**Zea mays ZEAMMB73_Zm00001d024014, Zinc finger (C3HC4-type RING finger) family protein [K7TP80]**

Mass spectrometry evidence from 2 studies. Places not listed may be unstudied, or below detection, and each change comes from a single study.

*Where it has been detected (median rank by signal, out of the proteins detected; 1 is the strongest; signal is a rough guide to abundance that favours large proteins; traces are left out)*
leaf — no. 140 of 1500 (1 study)
callus — no. 900 of 1400 (1 study)

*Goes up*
callus induced from immature embryo (one month) vs immature embryo — callus induced in culture from immature zygotic embryos of maize Tuxpeño VS-535 vs immature zygotic embryos of maize Tuxpeño VS-535 — quantified only in Callus from immature (n=3)